## Protein content of nuclear extracts from human HAP1 cells carrying a degradable SMARCA4 (vehicle control) (rows 1–242 of 2424)

HAP1 is a near-haploid human cell line derived from the chronic myeloid leukemia line KBM-7. In these cells the SMARCA4 gene, which encodes the ATPase BRG1 of the BAF (mammalian SWI/SNF) chromatin remodelling complex, carries a dTAG knock-in. The tag lets a small-molecule dTAG ligand recruit an E3 ubiquitin ligase and trigger rapid degradation of the fusion protein. The cells here received only the DMSO vehicle before nuclei were isolated and their proteins digested for label-free mass spectrometry.

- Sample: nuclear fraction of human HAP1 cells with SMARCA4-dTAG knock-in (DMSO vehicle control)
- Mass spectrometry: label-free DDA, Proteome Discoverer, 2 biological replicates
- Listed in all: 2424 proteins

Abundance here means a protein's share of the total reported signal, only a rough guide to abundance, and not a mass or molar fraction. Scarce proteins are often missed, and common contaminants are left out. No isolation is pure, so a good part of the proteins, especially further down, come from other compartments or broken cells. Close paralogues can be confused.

1. HNRNPA2B1, Heterogeneous nuclear ribonucleoproteins A2/B1; 4.3%, known location: nucleus and nucleoplasm
2. HNRNPA1, Heterogeneous nuclear ribonucleoprotein A1; 2.9%, known location: nucleus and cytoplasm
3. NPM1, Nucleophosmin; 2.7%, known location: nucleus and nucleolus
4. NCL, Nucleolin; 2.5%, known location: nucleus and nucleolus
5. PARP1, Poly [ADP-ribose] polymerase 1; 2.4%, known location: chromosome and nucleus
6. PRKDC, DNA-dependent protein kinase catalytic subunit; 1.9%, known location: nucleus and nucleolus
7. HNRNPA3, Heterogeneous nuclear ribonucleoprotein A3; 1.5%, known location: nucleus
8. HNRNPK, Heterogeneous nuclear ribonucleoprotein K; 1.4%, known location: cytoplasm and nucleus
9. HNRNPU, Heterogeneous nuclear ribonucleoprotein U; 1.3%, known location: nucleus and chromosome
10. MKI67, Proliferation marker protein Ki-67; 1.2%, known location: chromosome and nucleus
11. DHX9, ATP-dependent RNA helicase A; 1.1%, known location: nucleus and nucleoplasm
12. HNRNPL, Heterogeneous nuclear ribonucleoprotein L; 1.1%, known location: nucleus and nucleoplasm
13. NONO, Non-POU domain-containing octamer-binding protein; 1.1%, known location: nucleus and nucleolus
14. SFPQ, Splicing factor, proline- and glutamine-rich; 1.1%, known location: nucleus and cytoplasm
15. HNRNPM, Heterogeneous nuclear ribonucleoprotein M; 0.88%, known location: nucleus and nucleolus
16. DDX5, Probable ATP-dependent RNA helicase DDX5; 0.85%, known location: nucleus and nucleolus
17. ILF3, Interleukin enhancer-binding factor 3; 0.85%, known location: nucleus and nucleolus
18. DDX21, Nucleolar RNA helicase 2; 0.81%, known location: nucleus and nucleolus
19. SPTAN1, Spectrin alpha chain, non-erythrocytic 1; 0.77%, known location: cytoplasm and cytoskeleton
20. FLNA, Filamin-A; 0.66%, known location: cytoplasm and cell cortex
21. SNRNP200, U5 small nuclear ribonucleoprotein 200 kDa helicase; 0.59%, known location: nucleus
22. GTF2I, General transcription factor II-I; 0.59%, known location: cytoplasm and nucleus
23. PRPF8, Pre-mRNA-processing-splicing factor 8; 0.58%, known location: nucleus
24. SRSF1, Serine/arginine-rich splicing factor 1; 0.57%, known location: cytoplasm and nucleus
25. TOP1, DNA topoisomerase 1; 0.55%, known location: nucleus and nucleolus
26. ILF2, Interleukin enhancer-binding factor 2; 0.55%, known location: nucleus and nucleolus
27. MAP4, Microtubule-associated protein 4; 0.54%, known location: cytoplasm and cytoskeleton
28. HNRNPD, Heterogeneous nuclear ribonucleoprotein D0; 0.53%, known location: nucleus and cytoplasm
29. SPTBN1, Spectrin beta chain, non-erythrocytic 1; 0.53%, known location: cytoplasm and cytoskeleton
30. DDX17, Probable ATP-dependent RNA helicase DDX17; 0.53%, known location: nucleus and nucleolus
31. EDF1, Endothelial differentiation-related factor 1; 0.53%, known location: cytoplasm and nucleus
32. TOP2A, DNA topoisomerase 2-alpha; 0.51%, known location: cytoplasm and nucleus
33. PPIB, Peptidyl-prolyl cis-trans isomerase B; 0.49%, known location: virion and endoplasmic reticulum
34. HNRNPR, Heterogeneous nuclear ribonucleoprotein R; 0.48%, known location: nucleus and microsome
35. MATR3, Matrin-3; 0.47%, known location: nucleus
36. ELAVL1, ELAV-like protein 1; 0.46%, known location: cytoplasm and nucleus
37. ATP5F1B, ATP synthase F(1) complex subunit beta, mitochondrial; 0.45%, known location: mitochondrion
38. H4C1, Histone H4; 0.42%, known location: nucleus and chromosome
39. THRAP3, Thyroid hormone receptor-associated protein 3; 0.4%, known location: nucleus and nucleoplasm
40. NUMA1, Nuclear mitotic apparatus protein 1; 0.4%, known location: nucleus and nucleoplasm
41. XRCC6, X-ray repair cross-complementing protein 6; 0.4%, known location: nucleus and chromosome
42. ATP5F1A, ATP synthase F(1) complex subunit alpha, mitochondrial; 0.39%, known location: mitochondrion and cell membrane
43. DEK, Protein DEK; 0.39%, known location: nucleus
44. MYEF2, Myelin expression factor 2; 0.38%, known location: nucleus
45. RBMX, RNA-binding motif protein, X chromosome; 0.36%, known location: nucleus
46. FUS, RNA-binding protein FUS; 0.36%, known location: nucleus
47. MDC1, Mediator of DNA damage checkpoint protein 1; 0.34%, known location: nucleus and chromosome
48. MYBBP1A, Myb-binding protein 1A; 0.33%, known location: cytoplasm and nucleus
49. LRPPRC, Leucine-rich PPR motif-containing protein, mitochondrial; 0.32%, known location: mitochondrion and nucleus
50. HSPA8, Heat shock cognate 71 kDa protein; 0.32%, known location: cytoplasm and melanosome
51. PRPF19, Pre-mRNA-processing factor 19; 0.32%, known location: nucleus and nucleoplasm
52. HNRNPDL, Heterogeneous nuclear ribonucleoprotein D-like; 0.32%, known location: nucleus and cytoplasm
53. BCLAF1, Bcl-2-associated transcription factor 1; 0.31%, known location: cytoplasm and nucleus
54. PSIP1, PC4 and SFRS1-interacting protein; 0.31%, known location: nucleus
55. NOLC1, Nucleolar and coiled-body phosphoprotein 1; 0.31%, known location: nucleus and nucleolus
56. TPR, Nucleoprotein TPR; 0.31%, known location: nucleus and nuclear pore complex
57. ALYREF, THO complex subunit 4; 0.31%, known location: nucleus and cytoplasm
58. SRSF7, Serine/arginine-rich splicing factor 7; 0.3%, known location: nucleus and cytoplasm
59. SUPT16H, FACT complex subunit SPT16; 0.3%, known location: nucleus and chromosome
60. RCC1, Regulator of chromosome condensation; 0.29%, known location: nucleus and chromosome
61. DYNC1H1, Cytoplasmic dynein 1 heavy chain 1; 0.29%, known location: cytoplasm and cytoskeleton
62. EFTUD2, 116 kDa U5 small nuclear ribonucleoprotein component; 0.28%, known location: nucleus
63. ACIN1, Apoptotic chromatin condensation inducer in the nucleus; 0.28%, known location: nucleus and nucleoplasm
64. HNRNPH3, Heterogeneous nuclear ribonucleoprotein H3; 0.28%, known location: nucleus
65. PTBP1, Polypyrimidine tract-binding protein 1; 0.27%, known location: nucleus
66. HMGB2, High mobility group protein B2; 0.26%, known location: nucleus and chromosome
67. TCOF1, Treacle protein; 0.26%, known location: nucleus and nucleolus
68. HNRNPA0, Heterogeneous nuclear ribonucleoprotein A0; 0.26%, known location: nucleus
69. KHDRBS1, KH domain-containing, RNA-binding, signal transduction-associated protein 1; 0.26%, known location: nucleus and cytoplasm
70. PRPF6, Pre-mRNA-processing factor 6; 0.26%, known location: nucleus and nucleoplasm
71. SF3B1, Splicing factor 3B subunit 1; 0.25%, known location: nucleus
72. SF3B3, Splicing factor 3B subunit 3; 0.25%, known location: nucleus
73. SMC1A, Structural maintenance of chromosomes protein 1A; 0.25%, known location: nucleus and chromosome
74. SNRNP70, U1 small nuclear ribonucleoprotein 70 kDa; 0.25%, known location: nucleus and nucleoplasm
75. XRCC5, X-ray repair cross-complementing protein 5; 0.23%, known location: nucleus and nucleolus
76. DDX3X, ATP-dependent RNA helicase DDX3X; 0.23%, known location: cell membrane and nucleus
77. HNRNPC, Heterogeneous nuclear ribonucleoproteins C1/C2; 0.22%, known location: nucleus
78. SNRPD3, Small nuclear ribonucleoprotein Sm D3; 0.22%, known location: cytoplasm and cytosol
79. SMCHD1, Structural maintenance of chromosomes flexible hinge domain-containing protein 1; 0.22%, known location: chromosome
80. DHX15, ATP-dependent RNA helicase DHX15; 0.21%, known location: nucleus and nucleolus
81. HSPD1, 60 kDa heat shock protein, mitochondrial; 0.21%, known location: mitochondrion
82. SRRT, Serrate RNA effector molecule homolog; 0.21%, known location: nucleus and nucleoplasm
83. H1-10, Histone H1.10; 0.21%, known location: nucleus and chromosome
84. DNMT1, DNA (cytosine-5)-methyltransferase 1; 0.2%, known location: nucleus
85. RBM14, RNA-binding protein 14; 0.2%, known location: nucleus and nucleolus
86. SRSF3, Serine/arginine-rich splicing factor 3; 0.2%, known location: nucleus and cytoplasm
87. DDX23, Probable ATP-dependent RNA helicase DDX23; 0.2%, known location: nucleus and chromosome
88. RAN, GTP-binding nuclear protein Ran; 0.2%, known location: nucleus and cytoplasm
89. SAFB, Scaffold attachment factor B1; 0.2%, known location: nucleus
90. SEPTIN9, Septin-9; 0.2%, known location: cytoplasm and cytoskeleton
91. H1-2, Histone H1.2; 0.19%, known location: nucleus and chromosome
92. SYNCRIP, Heterogeneous nuclear ribonucleoprotein Q; 0.19%, known location: cytoplasm and microsome
93. CLTC, Clathrin heavy chain 1; 0.19%, known location: cytoplasmic vesicle membrane and membrane
94. ACTN4, Alpha-actinin-4; 0.19%, known location: nucleus and cytoplasm
95. TCERG1, Transcription elongation regulator 1; 0.19%, known location: nucleus
96. SRSF9, Serine/arginine-rich splicing factor 9; 0.19%, known location: nucleus
97. DDX18, ATP-dependent RNA helicase DDX18; 0.19%, known location: nucleus and nucleolus
98. NAT10, RNA cytidine acetyltransferase; 0.19%, known location: nucleus and nucleolus
99. RRP1B, Ribosomal RNA processing protein 1 homolog B; 0.19%, known location: nucleus and nucleolus
100. SSRP1, FACT complex subunit SSRP1; 0.18%, known location: nucleus and nucleolus
101. CORO1C, Coronin-1C; 0.18%, known location: cell membrane and cell projection
102. SNRPD2, Small nuclear ribonucleoprotein Sm D2; 0.18%, known location: cytoplasm and cytosol
103. SART1, U4/U6.U5 tri-snRNP-associated protein 1; 0.18%, known location: nucleus
104. FBL, rRNA 2'-O-methyltransferase fibrillarin; 0.18%, known location: nucleus and nucleolus
105. API5, Apoptosis inhibitor 5; 0.17%, known location: nucleus and cytoplasm
106. SRRM2, Serine/arginine repetitive matrix protein 2; 0.17%, known location: nucleus
107. SF3B2, Splicing factor 3B subunit 2; 0.17%, known location: nucleus
108. RCC2, Protein RCC2; 0.17%, known location: nucleus and nucleolus
109. NOP56, Nucleolar protein 56; 0.17%, known location: nucleus and nucleolus
110. DDX1, ATP-dependent RNA helicase DDX1; 0.16%, known location: nucleus and cytoplasm
111. PRPF40A, Pre-mRNA-processing factor 40 homolog A; 0.16%, known location: nucleus
112. USP39, Ubiquitin carboxyl-terminal hydrolase 39; 0.16%, known location: nucleus
113. HNRNPH1, Heterogeneous nuclear ribonucleoprotein H; 0.16%, known location: nucleus and nucleoplasm
114. EWSR1, RNA-binding protein EWS; 0.16%, known location: nucleus and cytoplasm
115. CDC5L, Cell division cycle 5-like protein; 0.16%, known location: nucleus and cytoplasm
116. SND1, Staphylococcal nuclease domain-containing protein 1; 0.16%, known location: cytoplasm and nucleus
117. SF3A1, Splicing factor 3A subunit 1; 0.15%, known location: nucleus
118. PNN, Pinin; 0.15%, known location: nucleus and cell junction
119. VRK1, Serine/threonine-protein kinase VRK1; 0.15%, known location: nucleus and cytoplasm
120. SMU1, WD40 repeat-containing protein SMU1; 0.15%, known location: cytoplasm and nucleus
121. DKC1, H/ACA ribonucleoprotein complex subunit DKC1; 0.15%, known location: nucleus and nucleolus
122. PDCD11, Protein RRP5 homolog; 0.15%, known location: nucleus and nucleolus
123. U2AF2, Splicing factor U2AF 65 kDa subunit; 0.15%, known location: nucleus
124. BAZ1B, Tyrosine-protein kinase BAZ1B; 0.15%, known location: nucleus
125. HCFC1, Host cell factor 1; 0.15%, known location: cytoplasm and nucleus
126. RBM25, RNA-binding protein 25; 0.15%, known location: nucleus and cytoplasm
127. SNRNP40, U5 small nuclear ribonucleoprotein 40 kDa protein; 0.15%, known location: nucleus
128. TUBB, Tubulin beta chain; 0.15%, known location: cytoplasm and cytoskeleton
129. SNRPB, Small nuclear ribonucleoprotein-associated proteins B and B'; 0.14%, known location: cytoplasm and cytosol
130. RSL1D1, Ribosomal L1 domain-containing protein 1; 0.14%, known location: nucleus and nucleolus
131. NOP2, 28S rRNA (cytosine(4447)-C(5))-methyltransferase; 0.14%, known location: nucleus and nucleolus
132. TOP2B, DNA topoisomerase 2-beta; 0.14%, known location: nucleus and nucleolus
133. ERH, Enhancer of rudimentary homolog; 0.14%, known location: nucleus
134. EIF4A3, Eukaryotic initiation factor 4A-III; 0.14%, known location: nucleus and cytoplasm
135. HMGA1, High mobility group protein HMG-I/HMG-Y; 0.14%, known location: nucleus and chromosome
136. SMARCA5, SWI/SNF-related matrix-associated actin-dependent regulator of chromatin subfamily A member 5; 0.14%, known location: nucleus and chromosome
137. HSPA9, Stress-70 protein, mitochondrial; 0.14%, known location: mitochondrion and nucleus
138. KNOP1, Lysine-rich nucleolar protein 1; 0.14%, known location: nucleus and nucleolus
139. RPL5, Large ribosomal subunit protein uL18; 0.14%, known location: cytoplasm and nucleus
140. KIF2C, Kinesin-like protein KIF2C; 0.14%, known location: cytoplasm and cytoskeleton
141. NOP58, Nucleolar protein 58; 0.13%, known location: nucleus and nucleolus
142. SEPTIN2, Septin-2; 0.13%, known location: cytoplasm and cytoskeleton
143. CALD1, Caldesmon; 0.13%, known location: cytoplasm and cytoskeleton
144. THOC2, THO complex subunit 2; 0.13%, known location: nucleus and cytoplasm
145. HNRNPAB, Heterogeneous nuclear ribonucleoprotein A/B; 0.13%, known location: nucleus and cytoplasm
146. MYH10, Myosin-10; 0.13%, known location: cell projection and lamellipodium
147. BUB3, Mitotic checkpoint protein BUB3; 0.13%, known location: nucleus and chromosome
148. LYAR, Cell growth-regulating nucleolar protein; 0.13%, known location: nucleus and nucleolus
149. TRA2B, Transformer-2 protein homolog beta; 0.13%, known location: nucleus
150. UBTF, Nucleolar transcription factor 1; 0.12%, known location: nucleus and nucleolus
151. TMPO, Lamina-associated polypeptide 2, isoform alpha; 0.12%, known location: nucleus and chromosome
152. DBN1, Drebrin; 0.12%, known location: cytoplasm and cell projection
153. H3-3A, Histone H3.3; 0.12%, known location: nucleus and chromosome
154. RPL4, Large ribosomal subunit protein uL4; 0.12%, known location: cytoplasm
155. U2SURP, U2 snRNP-associated SURP motif-containing protein; 0.12%, known location: nucleus
156. RBM39, RNA-binding protein 39; 0.12%, known location: nucleus
157. PDS5A, Sister chromatid cohesion protein PDS5 homolog A; 0.12%, known location: nucleus
158. RPLP2, Large ribosomal subunit protein P2; 0.11%
159. EEF1A1, Elongation factor 1-alpha 1; 0.11%, known location: cytoplasm and nucleus
160. RUVBL2, RuvB-like 2; 0.11%, known location: nucleus and nucleoplasm
161. RBM10, RNA-binding protein 10; 0.11%, known location: nucleus
162. ZFR, Zinc finger RNA-binding protein; 0.11%, known location: nucleus and cytoplasm
163. SNRPA, U1 small nuclear ribonucleoprotein A; 0.11%, known location: nucleus
164. MYH9, Myosin-9; 0.11%, known location: cytoplasm and cytoskeleton
165. SF3A3, Splicing factor 3A subunit 3; 0.11%, known location: nucleus
166. ZNF326, DBIRD complex subunit ZNF326; 0.11%, known location: nucleus
167. SARNP, SAP domain-containing ribonucleoprotein; 0.11%, known location: nucleus
168. PHF6, PHD finger protein 6; 0.11%, known location: nucleus and nucleolus
169. HMGB1, High mobility group protein B1; 0.11%, known location: nucleus and chromosome
170. HP1BP3, Heterochromatin protein 1-binding protein 3; 0.11%, known location: nucleus and chromosome
171. POLDIP3, Polymerase delta-interacting protein 3; 0.11%, known location: nucleus and cytoplasm
172. RTCB, RNA-splicing ligase RtcB homolog; 0.11%, known location: nucleus and cytoplasm
173. XRN2, 5'-3' exoribonuclease 2; 0.11%, known location: nucleus and nucleolus
174. SLTM, SAFB-like transcription modulator; 0.11%, known location: nucleus
175. FLNB, Filamin-B; 0.11%, known location: cytoplasm and cell cortex
176. SNRPC, U1 small nuclear ribonucleoprotein C; 0.11%, known location: nucleus
177. SNRPD1, Small nuclear ribonucleoprotein Sm D1; 0.11%, known location: cytoplasm and cytosol
178. MTREX, Exosome RNA helicase MTR4; 0.11%, known location: nucleus and nucleoplasm
179. EXOSC10, Exosome complex component 10; 0.11%, known location: cytoplasm and nucleus
180. HNRNPUL2, Heterogeneous nuclear ribonucleoprotein U-like protein 2; 0.11%, known location: nucleus
181. YLPM1, YLP motif-containing protein 1; 0.1%, known location: nucleus
182. EIF2S3, Eukaryotic translation initiation factor 2 subunit 3; 0.1%, known location: cytoplasm and cytosol
183. ZNF638, Zinc finger protein 638; 0.1%, known location: nucleus
184. SAP18, Histone deacetylase complex subunit SAP18; 0.1%, known location: nucleus and cytoplasm
185. CLIP1, CAP-Gly domain-containing linker protein 1; 0.1%, known location: cytoplasm and cytoskeleton
186. GTPBP4, GTP-binding protein 4; 0.1%, known location: nucleus and nucleolus
187. TPX2, Targeting protein for Xklp2; 0.1%, known location: nucleus and cytoplasm
188. EBNA1BP2, Probable rRNA-processing protein EBP2; 0.099%, known location: nucleus and nucleolus
189. PRPF3, U4/U6 small nuclear ribonucleoprotein Prp3; 0.099%, known location: nucleus
190. RNPS1, RNA-binding protein with serine-rich domain 1; 0.098%, known location: nucleus and cytoplasm
191. SEPTIN7, Septin-7; 0.098%, known location: cytoplasm and chromosome
192. RFC2, Replication factor C subunit 2; 0.097%, known location: nucleus
193. PHB2, Prohibitin-2; 0.097%, known location: mitochondrion and cytoplasm
194. DDX24, ATP-dependent RNA helicase DDX24; 0.097%, known location: cytoplasm and nucleus
195. NKRF, NF-kappa-B-repressing factor; 0.097%, known location: nucleus and nucleolus
196. TIAL1, Nucleolysin TIAR; 0.096%, known location: nucleus and cytoplasm
197. SLC25A5, ADP/ATP translocase 2; 0.095%, known location: mitochondrion and membrane
198. RAD50, DNA repair protein RAD50; 0.095%, known location: nucleus and chromosome
199. DPYSL2, Dihydropyrimidinase-related protein 2; 0.094%, known location: cytoplasm and cytosol
200. CEBPZ, CCAAT/enhancer-binding protein zeta; 0.094%, known location: nucleus
201. RBM12B, RNA-binding protein 12B; 0.093%
202. KPNA2, Importin subunit alpha-1; 0.093%, known location: cytoplasm and nucleus
203. FEN1, Flap endonuclease 1; 0.093%, known location: nucleus and nucleolus
204. SRSF2, Serine/arginine-rich splicing factor 2; 0.09%, known location: nucleus and nucleoplasm
205. PDHA1, Pyruvate dehydrogenase E1 component subunit alpha, somatic form, mitochondrial; 0.09%, known location: mitochondrion
206. PRPF4, U4/U6 small nuclear ribonucleoprotein Prp4; 0.089%, known location: nucleus
207. HADHA, Trifunctional enzyme subunit alpha, mitochondrial; 0.089%, known location: mitochondrion
208. HNRNPUL1, Heterogeneous nuclear ribonucleoprotein U-like protein 1; 0.089%, known location: nucleus
209. PSPC1, Paraspeckle component 1; 0.088%, known location: nucleus and nucleolus
210. VDAC1, Non-selective voltage-gated ion channel VDAC1; 0.088%, known location: mitochondrion and cell membrane
211. MSN, Moesin; 0.088%, known location: cell membrane and cytoplasm
212. HMGB3, High mobility group protein B3; 0.087%, known location: nucleus and chromosome
213. RPS3A, Small ribosomal subunit protein eS1; 0.087%, known location: cytoplasm and nucleus
214. MCM7, DNA replication licensing factor MCM7; 0.087%, known location: nucleus and chromosome
215. LIG3, DNA ligase 3; 0.087%, known location: mitochondrion and nucleus
216. SUGP2, SURP and G-patch domain-containing protein 2; 0.086%, known location: nucleus
217. SNU13, NHP2-like protein 1; 0.086%, known location: nucleus and nucleolus
218. RIF1, Telomere-associated protein RIF1; 0.086%, known location: nucleus and chromosome
219. TFAM, Transcription factor A, mitochondrial; 0.086%, known location: mitochondrion
220. ADAR, Double-stranded RNA-specific adenosine deaminase; 0.085%, known location: cytoplasm and nucleus
221. EIF2S1, Eukaryotic translation initiation factor 2 subunit 1; 0.085%, known location: cytoplasm and stress granule
222. PHB1, Prohibitin 1; 0.085%, known location: mitochondrion and nucleus
223. EML4, Echinoderm microtubule-associated protein-like 4; 0.085%, known location: cytoplasm and cytoskeleton
224. TP53BP1, TP53-binding protein 1; 0.085%, known location: nucleus and chromosome
225. SNRPF, Small nuclear ribonucleoprotein F; 0.084%, known location: cytoplasm and cytosol
226. CCAR1, Cell division cycle and apoptosis regulator protein 1; 0.083%, known location: cytoplasm and perinuclear region
227. MCM6, DNA replication licensing factor MCM6; 0.083%, known location: nucleus and chromosome
228. POLR1A, DNA-directed RNA polymerase I subunit RPA1; 0.082%, known location: nucleus and nucleolus
229. AIFM1, Apoptosis-inducing factor 1, mitochondrial; 0.081%, known location: mitochondrion and cytoplasm
230. SIN3A, Paired amphipathic helix protein Sin3a; 0.081%, known location: nucleus and nucleolus
231. MCM3, DNA replication licensing factor MCM3; 0.08%, known location: nucleus and chromosome
232. APEX1, DNA repair nuclease/redox regulator APEX1; 0.079%, known location: nucleus and nucleolus
233. RFC1, Replication factor C subunit 1; 0.079%, known location: nucleus
234. CPSF1, Cleavage and polyadenylation specificity factor subunit 1; 0.079%, known location: nucleus and nucleoplasm
235. VDAC2, Non-selective voltage-gated ion channel VDAC2; 0.079%, known location: mitochondrion and membrane
236. CORO1B, Coronin-1B; 0.079%, known location: cytoplasm and cytoskeleton
237. DDX39B, Spliceosome RNA helicase DDX39B; 0.079%, known location: nucleus and cytoplasm
238. SMC3, Structural maintenance of chromosomes protein 3; 0.078%, known location: nucleus and chromosome
239. VCP, Transitional endoplasmic reticulum ATPase; 0.078%, known location: cytoplasm and cytosol
240. RANBP2, E3 SUMO-protein ligase RanBP2; 0.078%, known location: nucleus and nuclear pore complex
241. TRIP12, E3 ubiquitin-protein ligase TRIP12; 0.077%, known location: nucleus and nucleoplasm
242. RFC4, Replication factor C subunit 4; 0.077%, known location: nucleus

Heterogeneous nuclear ribonucleoproteins, nucleolar proteins such as nucleophosmin and nucleolin, PARP1 and DNA-PK dominate, as expected for a nuclear extract rich in RNA-processing and DNA-repair machinery. Mitochondrial ATP synthase subunits, LRPPRC and cytoskeletal spectrins and filamin are also among the abundant proteins, so this is a crude nuclear fraction rather than pure nuclei.